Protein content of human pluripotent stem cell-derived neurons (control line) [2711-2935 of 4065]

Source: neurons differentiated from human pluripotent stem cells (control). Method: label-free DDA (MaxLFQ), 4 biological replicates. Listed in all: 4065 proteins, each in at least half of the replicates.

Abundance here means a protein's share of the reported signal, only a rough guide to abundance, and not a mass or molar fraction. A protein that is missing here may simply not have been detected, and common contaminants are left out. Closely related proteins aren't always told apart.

Gene name,Accession,Name,Share (ppm)
CD2BP2,O95400,CD2 antigen cytoplasmic tail-binding protein 2,20
CCNK,O75909,Cyclin-K,20
MAB21L2,Q9Y586,Protein mab-21-like 2,20
RIMOC1,A6NDU8,RAB7A-interacting MON1-CCZ1 complex subunit 1,20
ZFPL1,O95159,Zinc finger protein-like 1,20
RHEB,Q15382,GTP-binding protein Rheb,20
DPH5,Q9H2P9,Diphthine methyl ester synthase,20
MRPL13,Q9BYD1,Large ribosomal subunit protein uL13m,20
PPP1R14C,Q8TAE6,Protein phosphatase 1 regulatory subunit 14C,20
RTF2,Q9BY42,Replication termination factor 2,20
DUSP12,Q9UNI6,Dual specificity protein phosphatase 12,20
DUSP3,P51452,Dual specificity protein phosphatase 3,20
CTR9,Q6PD62,RNA polymerase-associated protein CTR9 homolog,20
NKRF,O15226,NF-kappa-B-repressing factor,20
SNX15,Q9NRS6,Sorting nexin-15,20
INPP5F,Q9Y2H2,Phosphatidylinositide phosphatase SAC2,20
RFC3,P40938,Replication factor C subunit 3,20
CCDC12,Q8WUD4,Coiled-coil domain-containing protein 12,20
SCG2,P13521,Secretogranin-2,20
ALG9,Q9H6U8,"Alpha-1,2-mannosyltransferase ALG9",20
PAPOLA,P51003,Poly(A) polymerase alpha,20
NLGN3,Q9NZ94,Neuroligin-3,20
PPM1L,Q5SGD2,Protein phosphatase 1L,20
LSM1,O15116,U6 snRNA-associated Sm-like protein LSm1,20
WASL,O00401,Actin nucleation-promoting factor WASL,19
CAMLG,P49069,Guided entry of tail-anchored proteins factor CAMLG,19
LRBA,P50851,Lipopolysaccharide-responsive and beige-like anchor protein,19
KGD4,P82909,Alpha-ketoglutarate dehydrogenase component 4,19
TP53I3,Q53FA7,Quinone oxidoreductase PIG3,19
DYNC2H1,Q8NCM8,Cytoplasmic dynein 2 heavy chain 1,19
SMAD2/SMAD3,Q15796,Mothers against decapentaplegic homolog 2,19
NTMT1,Q9BV86,N-terminal Xaa-Pro-Lys N-methyltransferase 1,19
MLF2,Q15773,Myeloid leukemia factor 2,19
TMEM11,P17152,"Transmembrane protein 11, mitochondrial",19
RECQL,P46063,ATP-dependent DNA helicase Q1,19
RNF114,Q9Y508,E3 ubiquitin-protein ligase RNF114,19
CA14,Q9ULX7,Carbonic anhydrase 14,19
PSMF1,Q92530,Proteasome inhibitor PI31 subunit,19
FKBP15,Q5T1M5,FK506-binding protein 15,19
SCO1,O75880,"Protein SCO1 homolog, mitochondrial",19
SCYL1,Q96KG9,N-terminal kinase-like protein,19
COLGALT1,Q8NBJ5,Procollagen galactosyltransferase 1,19
MRPS2,Q9Y399,Small ribosomal subunit protein uS2m,19
NT5C,Q8TCD5,"5'(3')-deoxyribonucleotidase, cytosolic type",19
THOC1,Q96FV9,THO complex subunit 1,19
WDR12,Q9GZL7,Ribosome biogenesis protein WDR12,19
SCAF1,Q9H7N4,"Splicing factor, arginine/serine-rich 19",19
SAFB2,Q14151,Scaffold attachment factor B2,19
PPP4R1,Q8TF05,Serine/threonine-protein phosphatase 4 regulatory subunit 1,19
MRTO4,Q9UKD2,mRNA turnover protein 4 homolog,19
MRPL27,Q9P0M9,Large ribosomal subunit protein bL27m,19
ATG3,Q9NT62,Ubiquitin-like-conjugating enzyme ATG3,19
PPIE,Q9UNP9,Peptidyl-prolyl cis-trans isomerase E,19
SENP3,Q9H4L4,Sentrin-specific protease 3,19
BCAP29,Q9UHQ4,B-cell receptor-associated protein 29,19
YTHDF3,Q7Z739,YTH domain-containing family protein 3,19
POLR2J/POLR2J3/POLR2J2,P52435,DNA-directed RNA polymerase II subunit RPB11-a,19
NCS1,P62166,Neuronal calcium sensor 1,19
PHLDB1,Q86UU1,Pleckstrin homology-like domain family B member 1,19
CMTR1,Q8N1G2,Cap-specific mRNA (nucleoside-2'-O-)-methyltransferase 1,19
POLR2G,P62487,DNA-directed RNA polymerase II subunit RPB7,19
TSG101,Q99816,Tumor susceptibility gene 101 protein,19
GPKOW,Q92917,G-patch domain and KOW motifs-containing protein,19
CDC73,Q6P1J9,Parafibromin,19
FECH,P22830,"Ferrochelatase, mitochondrial",19
GPT2,Q8TD30,Alanine aminotransferase 2,19
RP2,O75695,Protein XRP2,19
DNAJA3,Q96EY1,"DnaJ homolog subfamily A member 3, mitochondrial",19
VASP,P50552,Vasodilator-stimulated phosphoprotein,19
GNL3,Q9BVP2,Guanine nucleotide-binding protein-like 3,19
HIKESHI,Q53FT3,Protein Hikeshi,19
PPHLN1,Q8NEY8,Periphilin-1,19
SSU72,Q9NP77,RNA polymerase II subunit A C-terminal domain phosphatase SSU72,19
COL18A1,P39060,Collagen alpha-1(XVIII) chain,19
CPPED1,Q9BRF8,Serine/threonine-protein phosphatase CPPED1,19
DCAF1,Q9Y4B6,DDB1- and CUL4-associated factor 1,19
FGFBP3,Q8TAT2,Fibroblast growth factor-binding protein 3,18
MYH7B,A7E2Y1,Myosin-7B,18
ZNF316,A6NFI3,Zinc finger protein 316,18
PI4KA,P42356,Phosphatidylinositol 4-kinase alpha,18
PPIF,P30405,"Peptidyl-prolyl cis-trans isomerase F, mitochondrial",18
AKAP13,Q12802,A-kinase anchor protein 13,18
MRPL53,Q96EL3,Large ribosomal subunit protein mL53,18
KIFAP3,Q92845,Kinesin-associated protein 3,18
GLS,O94925,"Glutaminase kidney isoform, mitochondrial",18
MRPS24,Q96EL2,Small ribosomal subunit protein uS3m,18
MRTFB,Q9ULH7,Myocardin-related transcription factor B,18
SUCLG2,Q96I99,"Succinate--CoA ligase [GDP-forming] subunit beta, mitochondrial",18
SESTD1,Q86VW0,SEC14 domain and spectrin repeat-containing protein 1,18
NT5DC1,Q5TFE4,5'-nucleotidase domain-containing protein 1,18
PPFIA1,Q13136,Liprin-alpha-1,18
P2RX3,P56373,P2X purinoceptor 3,18
RBM4B,Q9BQ04,RNA-binding protein 4B,18
DAP,P51397,Death-associated protein 1,18
ACAA1,P09110,"3-ketoacyl-CoA thiolase, peroxisomal",18
IGF1R,P08069,Insulin-like growth factor 1 receptor,18
EIF2B3,Q9NR50,Translation initiation factor eIF2B subunit gamma,18
PAK4,O96013,Serine/threonine-protein kinase PAK 4,18
DLK1,P80370,Protein delta homolog 1,18
HSPBP1,Q9NZL4,Hsp70-binding protein 1,18
INPP4A,Q96PE3,Inositol polyphosphate-4-phosphatase type I A,18
RING1,Q06587,E3 ubiquitin-protein ligase RING1,18
PRCC,Q92733,Proline-rich protein PRCC,18
MORC2,Q9Y6X9,ATPase MORC2,18
FGD4,Q96M96,"FYVE, RhoGEF and PH domain-containing protein 4",18
PDP1,Q9P0J1,"[Pyruvate dehydrogenase [acetyl-transferring]]-phosphatase 1, mitochondrial",18
NME4,O00746,"Nucleoside diphosphate kinase, mitochondrial",18
EIF2A,Q9BY44,Eukaryotic translation initiation factor 2A,18
GALE,Q14376,UDP-glucose 4-epimerase,18
NIBAN2,Q96TA1,Protein Niban 2,18
TMEM97,Q5BJF2,Sigma intracellular receptor 2,18
RBM33,Q96EV2,RNA-binding protein 33,18
EXOSC2,Q13868,Exosome complex component RRP4,18
RFC2,P35250,Replication factor C subunit 2,18
PCLO,Q9Y6V0,Protein piccolo,18
RELA,Q04206,Transcription factor p65,18
SOX3,P41225,Transcription factor SOX-3,18
POLD1,P28340,DNA polymerase delta catalytic subunit,18
CHID1,Q9BWS9,Chitinase domain-containing protein 1,17
HABP4,Q5JVS0,Intracellular hyaluronan-binding protein 4,17
RABGEF1,Q9UJ41,Rab5 GDP/GTP exchange factor,17
PDIA5,Q14554,Protein disulfide-isomerase A5,17
MVD,P53602,Diphosphomevalonate decarboxylase,17
CWC27,Q6UX04,Spliceosome-associated protein CWC27 homolog,17
MPHOSPH8,Q99549,M-phase phosphoprotein 8,17
FAM120A,Q9NZB2,Constitutive coactivator of PPAR-gamma-like protein 1,17
NCAPH,Q15003,Condensin complex subunit 2,17
NUP58,Q9BVL2,Nucleoporin p58/p45,17
METTL26,Q96S19,Methyltransferase-like 26,17
CLPP,Q16740,"ATP-dependent Clp protease proteolytic subunit, mitochondrial",17
PPM1F,P49593,Protein phosphatase 1F,17
TBC1D10B,Q4KMP7,TBC1 domain family member 10B,17
HDAC1,Q13547,Histone deacetylase 1,17
ATE1,O95260,Arginyl-tRNA--protein transferase 1,17
ADO,Q96SZ5,2-aminoethanethiol dioxygenase,17
BROX,Q5VW32,BRO1 domain-containing protein BROX,17
OGFR,Q9NZT2,Opioid growth factor receptor,17
BRD2,P25440,Bromodomain-containing protein 2,17
PGM1,P36871,Phosphoglucomutase-1,17
UBE4B,O95155,Ubiquitin conjugation factor E4 B,17
MAGI1,Q96QZ7,"Membrane-associated guanylate kinase, WW and PDZ domain-containing protein 1",17
HACD2,Q6Y1H2,Very-long-chain (3R)-3-hydroxyacyl-CoA dehydratase 2,17
NDUFA6,P56556,NADH dehydrogenase [ubiquinone] 1 alpha subcomplex subunit 6,17
PPFIA2,O75334,Liprin-alpha-2,17
ZNF532,Q9HCE3,Zinc finger protein 532,17
XAB2,Q9HCS7,Pre-mRNA-splicing factor SYF1,17
ATP1B2,P14415,Sodium/potassium-transporting ATPase subunit beta-2,17
HMGA2,P52926,High mobility group protein HMGI-C,17
SLC4A1AP,Q9BWU0,Kanadaptin,17
ABCF2,Q9UG63,ATP-binding cassette sub-family F member 2,17
ARMCX3,Q9UH62,Armadillo repeat-containing X-linked protein 3,17
WDR13,Q9H1Z4,WD repeat-containing protein 13,17
COASY,Q13057,Bifunctional coenzyme A synthase,17
PPP1CC,P36873,Serine/threonine-protein phosphatase PP1-gamma catalytic subunit,17
PRKCI,P41743,Protein kinase C iota type,17
RFK,Q969G6,Riboflavin kinase,17
MRPS27,Q92552,Small ribosomal subunit protein mS27,17
PRPF38B,Q5VTL8,Pre-mRNA-splicing factor 38B,17
SRSF12,Q8WXF0,Serine/arginine-rich splicing factor 12,17
CRNKL1,Q9BZJ0,Crooked neck-like protein 1,17
SETMAR,Q53H47,Histone-lysine N-methyltransferase SETMAR,17
SDF4,Q9BRK5,45 kDa calcium-binding protein,17
EIF4ENIF1,Q9NRA8,Eukaryotic translation initiation factor 4E transporter,17
RNF126,Q9BV68,E3 ubiquitin-protein ligase RNF126,17
MIX23,Q4VC31,Protein MIX23,17
MRE11,P49959,Double-strand break repair protein MRE11,17
RAB39B,Q96DA2,Ras-related protein Rab-39B,17
RBSN,Q9H1K0,Rabenosyn-5,17
NIFK,Q9BYG3,MKI67 FHA domain-interacting nucleolar phosphoprotein,17
HTT,P42858,Huntingtin,17
SDK2,Q58EX2,Protein sidekick-2,17
DDX50,Q9BQ39,ATP-dependent RNA helicase DDX50,17
KIF1B,O60333,Kinesin-like protein KIF1B,17
CHN1,P15882,N-chimaerin,17
ALKBH5,Q6P6C2,RNA demethylase ALKBH5,17
COMMD3,Q9UBI1,COMM domain-containing protein 3,17
GIT2,Q14161,ARF GTPase-activating protein GIT2,17
BCAR1,P56945,Breast cancer anti-estrogen resistance protein 1,17
NARS2,Q96I59,Asparaginyl-tRNA synthetase,16
ATP5MK,Q96IX5,"ATP synthase F(0) complex subunit k, mitochondrial",16
TLE5,Q08117,TLE family member 5,16
AHCTF1,Q8WYP5,Protein ELYS,16
IFIT5,Q13325,Interferon-induced protein with tetratricopeptide repeats 5,16
NOP2,P46087,28S rRNA (cytosine(4447)-C(5))-methyltransferase,16
AKT3,Q9Y243,RAC-gamma serine/threonine-protein kinase,16
CEBPZ,Q03701,CCAAT/enhancer-binding protein zeta,16
GCA,P28676,Grancalcin,16
EFL1,Q7Z2Z2,Elongation factor-like GTPase 1,16
PGAP1,Q75T13,GPI inositol-deacylase,16
GPD1L,Q8N335,Glycerol-3-phosphate dehydrogenase 1-like protein,16
PAM,P19021,Peptidyl-glycine alpha-amidating monooxygenase,16
CCDC85C,A6NKD9,Coiled-coil domain-containing protein 85C,16
DLG1,Q12959,Disks large homolog 1,16
LAMTOR1,Q6IAA8,Ragulator complex protein LAMTOR1,16
ELP3,Q9H9T3,Elongator complex protein 3,16
GMIP,Q9P107,GEM-interacting protein,16
COMMD9,Q9P000,COMM domain-containing protein 9,16
GGA1,Q9UJY5,ADP-ribosylation factor-binding protein GGA1,16
ZIC1/ZIC3/ZIC2/…,Q15915,Zinc finger protein ZIC 1,16
XPC,Q01831,DNA repair protein complementing XP-C cells,16
GTF2B,Q00403,Transcription initiation factor IIB,16
RPS6KB1,P23443,Ribosomal protein S6 kinase beta-1,16
PIGT,Q969N2,GPI-anchor transamidase component PIGT,16
GPC6,Q9Y625,Glypican-6,16
C19orf53,Q9UNZ5,Leydig cell tumor 10 kDa protein homolog,16
LIN28B,Q6ZN17,Protein lin-28 homolog B,16
PTPRG,P23470,Receptor-type tyrosine-protein phosphatase gamma,16
PRPF39,Q86UA1,Pre-mRNA-processing factor 39,16
PRPF38A,Q8NAV1,Pre-mRNA-splicing factor 38A,16
IFT22,Q9H7X7,Intraflagellar transport protein 22 homolog,16
CLCN6,P51797,H(+)/Cl(-) exchange transporter 6,16
RAB13,P51153,Ras-related protein Rab-13,16
MICALL1,Q8N3F8,MICAL-like protein 1,16
SLC44A2,Q8IWA5,Choline transporter-like protein 2,16
ARHGAP12,Q8IWW6,Rho GTPase-activating protein 12,16
CNOT2,Q9NZN8,CCR4-NOT transcription complex subunit 2,16
FYN,P06241,Tyrosine-protein kinase Fyn,16
AP3S2/ARPIN,P59780,AP-3 complex subunit sigma-2,16
MRPL38,Q96DV4,Large ribosomal subunit protein mL38,16
AGAP1,Q9UPQ3,"Arf-GAP with GTPase, ANK repeat and PH domain-containing protein 1",16
EVI5L,Q96CN4,EVI5-like protein,16
KIT,P10721,Mast/stem cell growth factor receptor Kit,16
WDR33,Q9C0J8,pre-mRNA 3' end processing protein WDR33,16
MRPS11,P82912,Small ribosomal subunit protein uS11m,16
ARFGAP3,Q9NP61,ADP-ribosylation factor GTPase-activating protein 3,16